# Rattus norvegicus Armc6, Armadillo repeat containing 6

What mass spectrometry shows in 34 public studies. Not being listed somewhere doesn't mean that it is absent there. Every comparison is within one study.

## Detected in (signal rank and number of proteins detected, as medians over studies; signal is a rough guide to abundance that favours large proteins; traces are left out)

  PC12 cells | no. 1300 of 3700 (2 studies, 700 to 1900)
  neurointermediate lobe of pituitary | no. 1900 of 7400 (2 studies, 1500 to 2200)
  cortical neurons | no. 1400 of 3300 (2 studies, 960 to 1800)
  INS-1 cells | no. 1900 of 5000 (1 study)
  INS-1E cells | no. 3100 of 10000 (1 study)
  cultured neuronal cells | no. 2500 of 6300 (1 study)
  cardiomyocytes | no. 1900 of 3500 (2 studies, 1600 to 2200)
  astrocytes | no. 2000 of 3700 (1 study)
  RCS cells | no. 2000 of 3400 (1 study)
  medial prefrontal cortex | no. 2300 of 4500 (1 study)
  cardiac fibroblasts | no. 1800 of 2800 (1 study)
  hippocampus | no. 2500 of 5200 (6 studies, 2300 to 2900)
  cerebellar white matter | no. 2500 of 4900 (1 study)
  oligodendrocyte precursor cells | no. 2100 of 3400 (1 study)
  spinal cord | no. 3100 of 6700 (2 studies, 2600 to 3500)
  nucleus accumbens | no. 2900 of 5900 (2 studies, 1900 to 4000)
  NR8383 cells | no. 3000 of 6000 (1 study)
  primitive heart tube | no. 3300 of 7100 (1 study)
  trigeminal ganglion | no. 2900 of 4800 (1 study)
  heart primordium | no. 3600 of 7200 (1 study)
  spermatocytes | no. 2900 of 4300 (1 study)
  medial amygdala | no. 3100 of 4500 (1 study)
  cerebellum molecular layer | no. 3400 of 5100 (1 study)
  heart | no. 4300 of 6500 (2 studies, 4000 to 4700)
  frontal cortex | no. 4400 of 6700 (1 study)

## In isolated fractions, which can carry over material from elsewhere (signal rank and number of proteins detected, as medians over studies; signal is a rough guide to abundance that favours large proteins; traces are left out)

  INS-1E cells, cytoplasm | no. 1600 of 6800 (1 study)

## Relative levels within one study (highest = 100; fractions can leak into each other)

  fractions of INS-1E cells: cytoplasm 100, whole 34, nucleus 4, membranes 3

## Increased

  angiotumoroids of primary rat breast tumor cells co-cultured with adipose-derived microvascular fragments in low-attachment culture vs spheroids of rat adipose-derived microvascular fragments grown in low-attachment culture; angiotumoroid (tumor cells plus microvascular fragments) vs microvascular fragment spheroid: 1.8-fold (n=4)
  membrane-enriched fraction of rat L6 myoblast cell line differentiated into myotubes; 1 day of differentiation vs undifferentiated myoblasts: 1.4-fold (n=3)
  membrane-enriched fraction of rat L6 myoblast cell line differentiated into myotubes; 3 days of differentiation vs undifferentiated myoblasts: 1.7-fold (n=3)
  membrane-enriched fraction of rat L6 myoblast cell line differentiated into myotubes; 7-day myotubes vs undifferentiated myoblasts: 1.8-fold (n=3)

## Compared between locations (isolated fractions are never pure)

  Rattus norvegicus INS-1E cells; cytoplasm vs total lysate: 2.1-fold higher (n=3)
  Rattus norvegicus INS-1E cells; membrane fraction vs total lysate: 14-fold lower (n=3)
  Rattus norvegicus INS-1E cells; nucleus vs total lysate: 9.9-fold lower (n=3)